# 5575109 (AP complex subunit beta), Aedes aegypti [A0A6I8TKI2]

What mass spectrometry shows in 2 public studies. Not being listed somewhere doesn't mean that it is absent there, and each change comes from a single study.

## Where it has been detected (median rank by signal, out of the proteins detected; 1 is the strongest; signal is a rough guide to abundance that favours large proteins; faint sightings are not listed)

- testis (Aedes aegypti with Wolbachia pipientis) — rank 780 of 2400 (1 study)
- Aag-2 cells (Aedes aegypti with Chikungunya virus) — rank 690 of 1300 (1 study)
- embryo (Aedes aegypti with Wolbachia pipientis) — rank 620 of 1000 (1 study)
- Aag-2 cells — rank 770 of 1400 (1 study)